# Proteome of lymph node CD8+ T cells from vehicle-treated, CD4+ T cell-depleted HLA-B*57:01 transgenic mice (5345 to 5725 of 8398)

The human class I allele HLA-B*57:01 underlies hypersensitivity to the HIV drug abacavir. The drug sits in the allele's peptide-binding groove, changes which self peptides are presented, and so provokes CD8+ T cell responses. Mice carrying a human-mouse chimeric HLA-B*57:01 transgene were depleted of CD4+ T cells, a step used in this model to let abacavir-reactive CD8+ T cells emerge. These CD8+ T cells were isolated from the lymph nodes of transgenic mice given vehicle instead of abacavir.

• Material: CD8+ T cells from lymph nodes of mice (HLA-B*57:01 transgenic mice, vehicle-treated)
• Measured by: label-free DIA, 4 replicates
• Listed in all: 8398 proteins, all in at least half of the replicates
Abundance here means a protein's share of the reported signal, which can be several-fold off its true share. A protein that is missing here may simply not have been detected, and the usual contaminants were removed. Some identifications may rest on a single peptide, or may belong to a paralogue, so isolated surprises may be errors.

rank	gene	protein id	amount (ppm)
5345	Orc4	O88708	5.7
5346	Rbm38	Q62176	5.7
5347	Slc9a1	Q61165	5.7
5348	Afg1l	Q3V384	5.7
5349	Pikfyve	Q9Z1T6	5.7
5350	Ifrd2	Q9D8U0	5.7
5351	Mettl23	A2AA28	5.7
5352	Nmnat3	Q99JR6	5.7
5353	Lsm12	Q9D0R8	5.7
5354	Drosha	Q5HZJ0	5.7
5355	Vcan	Q62059	5.7
5356	Pkmyt1	Q9ESG9	5.7
5357	Ighg2b	P01867	5.7
5358	S1pr1	O08530	5.7
5359	Irak2	Q8CFA1	5.6
5360	Ezh2	Q61188	5.6
5361	Thada	A8C756	5.6
5362	Pex16	Q91XC9	5.6
5363	Csnk1d	Q9DC28	5.6
5364	Tbc1d10b	Q8BHL3	5.6
5365	Nmt2	O70311	5.6
5366	Alg1	Q921Q3	5.6
5367	Cyb5d2	Q5SSH8	5.6
5368	Kmt2c	Q8BRH4	5.6
5369	Aldoc	P05063	5.6
5370	Acd	Q5EE38	5.6
5371	Vps50	Q8CI71	5.6
5372	Nudt18	Q3U2V3	5.6
5373	Tmed3	Q78IS1	5.6
5374	Ago3	Q8CJF9	5.6
5375	Kdm4b	Q91VY5	5.6
5376	Pias4	Q9JM05	5.6
5377	Usp40	Q8BWR4	5.6
5378	Sytl3	Q99N48	5.6
5379	Med30	Q9CQI9	5.6
5380	Focad	A2AKG8	5.6
5381	Usp12	Q9D9M2	5.6
5382	Dapp1	Q9QXT1	5.6
5383	Wdr83	Q9DAJ4	5.6
5384	Nsd1	O88491	5.6
5385	Atxn2	O70305	5.6
5386	Sun1	Q9D666	5.6
5387	Hip1	Q8VD75	5.6
5388	Dgke	Q9R1C6	5.6
5389	Tefm	Q5SSK3	5.6
5390	Retreg2	Q6NS82	5.6
5391	Fam120b	Q6RI63	5.6
5392	Acad11	Q80XL6	5.6
5393	Atg13	Q91YI1	5.6
5394	Gtpbp6	Q3U6U5	5.6
5395	Tom1l2	Q5SRX1	5.6
5396	Telo2	Q9DC40	5.5
5397	Bach1	P97302	5.5
5398	St3gal1	P54751	5.5
5399	Pik3c2a	Q61194	5.5
5400	Hus1	Q8BQY8	5.5
5401	Cln5	Q3UMW8	5.5
5402	Slc26a11	Q80ZD3	5.5
5403	Kpna3	O35344	5.5
5404	Tomm6	Q9CQN3	5.5
5405	Rbl1	Q64701	5.5
5406	Sinhcaf	Q8C8M1	5.5
5407	Drap1	Q9D6N5	5.5
5408	Mrpl51	Q9CPY1	5.5
5409	Etv6	P97360	5.5
5410	Marcks	P26645	5.5
5411	Mprip	P97434	5.5
5412	Nde1	Q9CZA6	5.5
5413	Rabggtb	P53612	5.5
5414	Szt2	A2A9C3	5.5
5415	Pstk	Q8BP74	5.5
5416	Tank	P70347	5.5
5417	Sel1l	Q9Z2G6	5.5
5418	Rps6kb2	Q9Z1M4	5.5
5419	Cdan1	Q8CC12	5.5
5420	Mgst3	Q9CPU4	5.5
5421	Mtif2	Q91YJ5	5.5
5422	Clec10a	P49300	5.5
5423	Chid1	Q922Q9	5.5
5424	Stx12	Q9ER00	5.5
5425	Cyp2b10	P12791	5.4
5426	Snap47	Q8R570	5.4
5427	Egr2	P08152	5.4
5428	Nlk	O54949	5.4
5429	Itgav	P43406	5.4
5430	Gtpbp8	Q9CY28	5.4
5431	Tle5	P63002	5.4
5432	Zkscan3	Q91VW9	5.4
5433	Bach2	P97303	5.4
5434	Hps1	O08983	5.4
5435	Saraf	Q8R3Q0	5.4
5436	Ostm1	Q8BGT0	5.4
5437	Tbrg1	Q3UB74	5.4
5438	Ksr1	Q61097	5.4
5439	Zdhhc17	Q80TN5	5.4
5440	Cyfip1	Q7TMB8	5.4
5441	Sgf29	Q9DA08	5.4
5442	Txnip	Q8BG60	5.4
5443	Haus2	Q9CQS9	5.4
5444	P01735	P01735	5.4
5445	Ddx11	Q6AXC6	5.4
5446	Hdac8	Q8VH37	5.4
5447	Phka2	Q8BWJ3	5.4
5448	Gcfc2	Q8BKT3	5.4
5449	Pcmtd1	P59913	5.4
5450	Ccdc92	Q8VDN4	5.4
5451	Eif4ebp2	P70445	5.4
5452	Bid	P70444	5.4
5453	Kiaa2013	Q91X21	5.4
5454	Smad1	P70340	5.4
5455	Haus4	Q8BFT2	5.3
5456	Zfyve16	Q80U44	5.3
5457	Smurf2	A2A5Z6	5.3
5458	Sirpa	P97797	5.3
5459	Elp5	Q99L85	5.3
5460	Ngrn	Q99KS2	5.3
5461	Appl2	Q8K3G9	5.3
5462	Zwilch	Q8R060	5.3
5463	Ndrg1	Q62433	5.3
5464	Ggnbp2	Q5SV77	5.3
5465	Nckap5l	Q6GQX2	5.3
5466	Asnsd1	Q8BFS9	5.3
5467	Hpse	Q6YGZ1	5.3
5468	Map3k2	Q61083	5.3
5469	Hopx	Q8R1H0	5.3
5470	Eurl	Q9D7G4	5.3
5471	Lyrm2	Q8R033	5.3
5472	Spata6	Q3U6K5	5.3
5473	Cntrob	Q8CB62	5.3
5474	Dgcr6	O35347	5.3
5475	Pigo	Q9JJI6	5.3
5476	Alkbh6	Q8K2U2	5.3
5477	Lrsam1	Q80ZI6	5.3
5478	Kptn	Q8VCX6	5.3
5479	Ogfod1	Q3U0K8	5.3
5480	Tmem245	B1AZA5	5.3
5481	Actr3b	Q641P0	5.3
5482	Mcrs1	Q99L90	5.3
5483	Senp6	Q6P7W0	5.3
5484	Cep85	Q8BMK0	5.3
5485	Spg11	Q3UHA3	5.3
5486	Ggt5	Q9Z2A9	5.3
5487	Mysm1	Q69Z66	5.3
5488	Gnpda2	Q9CRC9	5.3
5489	R3hdm4	Q4VBF2	5.3
5490	Metap1d	Q9CPW9	5.3
5491	Mrm1	Q99J25	5.3
5492	Gopc	Q8BH60	5.3
5493	Gatc	Q8CBY0	5.3
5494	Slx4	Q6P1D7	5.3
5495	Gps2	Q921N8	5.3
5496	Ncapg2	Q6DFV1	5.2
5497	Nudt5	Q9JKX6	5.2
5498	Kcmf1	Q80UY2	5.2
5499	Plekha7	Q3UIL6	5.2
5500	Exd2	Q8VEG4	5.2
5501	Chdh	Q8BJ64	5.2
5502	Rorc	P51450	5.2
5503	Tyk2	Q9R117	5.2
5504	Naa20	P61600	5.2
5505	Zmym3	Q9JLM4	5.2
5506	Slc35b2	Q91ZN5	5.2
5507	Nckap1	P28660	5.2
5508	Ttc4	Q8R3H9	5.2
5509	Bdp1	Q571C7	5.2
5510	Gse1	Q3U3C9	5.2
5511	Taf1c	Q6PDZ2	5.2
5512	Pla2g15	Q8VEB4	5.2
5513	Q5EBG8	Q5EBG8	5.2
5514	Cbx6	Q9DBY5	5.2
5515	Dgkd	E9PUQ8	5.2
5516	Rad54b	Q6PFE3	5.2
5517	Adnp2	Q8CHC8	5.2
5518	Clp1	Q99LI9	5.2
5519	Pole	Q9WVF7	5.2
5520	Cmip	Q9D486	5.1
5521	Brms1l	Q3U1T3	5.1
5522	Uqcc2	Q9CQY6	5.1
5523	Znf319	Q9ERR8	5.1
5524	Zng1	Q8VEH6	5.1
5525	Tmc6	Q7TN60	5.1
5526	Fars2	Q99M01	5.1
5527	Il4r	P16382	5.1
5528	Gfod2	Q9CYH5	5.1
5529	Ghdc	Q99J23	5.1
5530	Nefh	P19246	5.1
5531	Clasp1	Q80TV8	5.1
5532	Mtss1	Q8R1S4	5.1
5533	Dus4l	Q32M08	5.1
5534	Lhpp	Q9D7I5	5.1
5535	Bnip3l	Q9Z2F7	5.1
5536	Trim41	Q5NCC3	5.1
5537	Mkrn1	Q9QXP6	5.1
5538	Chfr	Q810L3	5.1
5539	Prorp	Q8JZY4	5.1
5540	Nfx1	B1AY10	5.1
5541	Commd8	Q9CZG3	5.1
5542	Znf771	Q8BJ90	5.1
5543	Atg2b	Q80XK6	5.1
5544	Mterf4	Q8BVN4	5.1
5545	Papolg	Q6PCL9	5.1
5546	Phtf1	Q9QZ09	5.1
5547	Ccl5	P30882	5.1
5548	Mterf3	Q8R3J4	5.1
5549	Atp2c1	Q80XR2	5.1
5550	Zbtb4	Q5F293	5.1
5551	Limk1	P53668	5.1
5552	Topbp1	Q6ZQF0	5
5553	Sla2	Q8R4L0	5
5554	Ndel1	Q9ERR1	5
5555	Atr	Q9JKK8	5
5556	Foxp3	Q99JB6	5
5557	Fbxw5	Q9QXW2	5
5558	Frmd8	Q3UFK8	5
5559	Polm	Q9JIW4	5
5560	Mrps12	O35680	5
5561	Kng1	O08677	5
5562	Tnni2	P13412	5
5563	Ppp1r35	Q9D8C8	5
5564	C2cd3	Q52KB6	5
5565	S1pr4	Q9Z0L1	5
5566	Znf518a	B2RRF6	5
5567	Cab39l	Q9DB16	5
5568	Micos10	Q7TNS2	5
5569	Arhgap31	A6X8Z5	5
5570	Dalrd3	Q6PJN8	5
5571	Tent2	Q91YI6	5
5572	Stard3	Q61542	5
5573	Stk16	O88697	5
5574	Ascc2	Q91WR3	5
5575	Reep3	Q99KK1	5
5576	Srfbp1	Q9CZ91	5
5577	Ubn1	Q4G0F8	5
5578	Amdhd2	Q8JZV7	5
5579	Patz1	Q5NBY9	5
5580	Sgk3	Q9ERE3	5
5581	Gypc	Q78HU7	5
5582	Hdac6	Q9Z2V5	5
5583	Oma1	Q9D8H7	5
5584	Tbc1d20	Q9D9I4	4.9
5585	Nap1l1	P28656	4.9
5586	Pomp	Q9CQT5	4.9
5587	Fas	P25446	4.9
5588	Mrpl55	Q9CZ83	4.9
5589	Myo1e	E9Q634	4.9
5590	Ero1b	Q8R2E9	4.9
5591	Nthl1	O35980	4.9
5592	Kxd1	Q80XH1	4.9
5593	Ercc6	F8VPZ5	4.9
5594	Golm1	Q91XA2	4.9
5595	Kdm6a	O70546	4.9
5596	Ccdc59	Q8R2N0	4.9
5597	Selenos	Q9BCZ4	4.9
5598	Cdc34	Q8CFI2	4.9
5599	Hmgn2	P09602	4.9
5600	Runx2	Q08775	4.9
5601	Med19	Q8C1S0	4.9
5602	Ap1s1	P61967	4.9
5603	Mapk8ip3	Q9ESN9	4.9
5604	Mbp	P04370	4.9
5605	Dennd1c	Q8CFK6	4.9
5606	Ilrun	Q3TT38	4.9
5607	Vps13b	Q80TY5	4.9
5608	Mturn	Q8CGA4	4.9
5609	Slc41a3	Q921R8	4.9
5610	Rcc1l	Q9CYF5	4.9
5611	Foxn3	Q499D0	4.9
5612	Fcgrt	Q61559	4.9
5613	Ccdc88c	Q6VGS5	4.9
5614	Coq6	Q8R1S0	4.9
5615	Tor1aip2	Q8BYU6	4.8
5616	Amy1	P00687	4.8
5617	Lin54	Q571G4	4.8
5618	Snx18	Q91ZR2	4.8
5619	Micall1	Q8BGT6	4.8
5620	Hcst	Q9QUJ0	4.8
5621	Zfyve1	Q810J8	4.8
5622	Acot11	Q8VHQ9	4.8
5623	Dop1a	Q8BL99	4.8
5624	Pknox1	O70477	4.8
5625	Polk	Q9QUG2	4.8
5626	Pcgf2	P23798	4.8
5627	Cuedc2	Q9CXX9	4.8
5628	Mtmr10	Q7TPM9	4.8
5629	Pomt1	Q8R2R1	4.8
5630	Mapre2	Q8R001	4.8
5631	Golt1b	Q9CR60	4.8
5632	Nfkbia	Q9Z1E3	4.8
5633	Rhbdf2	Q80WQ6	4.8
5634	Ibtk	Q6ZPR6	4.8
5635	Mblac2	Q8BL86	4.8
5636	Kif16b	B1AVY7	4.8
5637	Ralb	Q9JIW9	4.7
5638	Aldh3b1	Q80VQ0	4.7
5639	Ktn1	Q61595	4.7
5640	Zdhhc18	Q5Y5T2	4.7
5641	Taf7	Q9R1C0	4.7
5642	Gpam	Q61586	4.7
5643	Crebl2	Q32M00	4.7
5644	Ccdc174	Q3U155	4.7
5645	Dvl1	P51141	4.7
5646	Mapk8	Q91Y86	4.7
5647	Tmem128	Q9CZB9	4.7
5648	Mcee	Q9D1I5	4.7
5649	Get1	Q8K0D7	4.7
5650	Wdtc1	Q80ZK9	4.7
5651	Arl5a	Q80ZU0	4.7
5652	Llgl2	Q3TJ91	4.7
5653	Tusc3	Q8BTV1	4.7
5654	Aasdhppt	Q9CQF6	4.7
5655	Ap4m1	Q9JKC7	4.7
5656	Dcp1b	Q3U564	4.7
5657	Hspa1l	P16627	4.7
5658	Slc25a29	Q8BL03	4.7
5659	Arih2	Q9Z1K6	4.7
5660	Trub1	Q8C0D0	4.7
5661	Zcchc7	B1AX39	4.7
5662	Dnmbp	Q6TXD4	4.7
5663	Vps8	Q0P5W1	4.7
5664	Gabarapl2	P60521	4.7
5665	Esco1	Q69Z69	4.7
5666	Parp16	Q7TMM8	4.7
5667	Lrrc8a	Q80WG5	4.7
5668	Siah1a	P61092	4.7
5669	Coq10b	Q3THF9	4.7
5670	Rnf14	Q9JI90	4.7
5671	Ptk2	P34152	4.7
5672	Itfg2	Q91WI7	4.7
5673	Lats1	Q8BYR2	4.7
5674	Clk2	O35491	4.6
5675	Tvp23b	Q9D8T4	4.6
5676	Atg2a	Q6P4T0	4.6
5677	Q3TTL0	Q3TTL0	4.6
5678	Epg5	Q80TA9	4.6
5679	Lss	Q8BLN5	4.6
5680	Antkmt	Q501J2	4.6
5681	Chtf18	Q8BIW9	4.6
5682	Tdg	P56581	4.6
5683	Pef1	Q8BFY6	4.6
5684	Gtf2e2	Q9D902	4.6
5685	Dnajb5	O89114	4.6
5686	Haus7	Q8BKT8	4.6
5687	Sik2	Q8CFH6	4.6
5688	Igfbp4	P47879	4.6
5689	Peak1	Q69Z38	4.6
5690	Rttn	Q8R4Y8	4.6
5691	Cd180	Q62192	4.6
5692	Gpn2	Q8VEJ1	4.6
5693	Ncoa7	Q6DFV7	4.6
5694	Dcaf17	Q3TUL7	4.6
5695	Camlg	P49070	4.6
5696	Chm	Q9QXG2	4.6
5697	Znf451	Q8C0P7	4.6
5698	Atp2b4	Q6Q477	4.6
5699	Cdkn2aipnl	Q9D211	4.6
5700	Naa38	Q9D2U5	4.6
5701	Dennd1a	Q8K382	4.6
5702	Hk3	Q3TRM8	4.6
5703	Fuom	Q8R2K1	4.6
5704	Tarbp2	P97473	4.6
5705	Atpaf1	Q811I0	4.6
5706	Fut7	Q11131	4.6
5707	Chic2	Q9D9G3	4.6
5708	Lysmd1	Q9D0E3	4.6
5709	Ercc6l	Q8BHK9	4.6
5710	Arid5a	Q3U108	4.5
5711	Tpk1	Q9R0M5	4.5
5712	Ubl3	Q9Z2M6	4.5
5713	Cdin1	Q3U4G0	4.5
5714	Creg1	O88668	4.5
5715	Rasgrp1	Q9Z1S3	4.5
5716	Tppp	Q7TQD2	4.5
5717	P04212	P04212	4.5
5718	Dync1li2	Q6PDL0	4.5
5719	Vav3	Q9R0C8	4.5
5720	Kansl2	Q8BQR4	4.5
5721	Syk	P48025	4.5
5722	Serpinb1b	Q8VHP7	4.5
5723	Ptdss2	Q9Z1X2	4.5
5724	Ing1	Q9QXV3	4.5
5725	Acyp2	P56375	4.5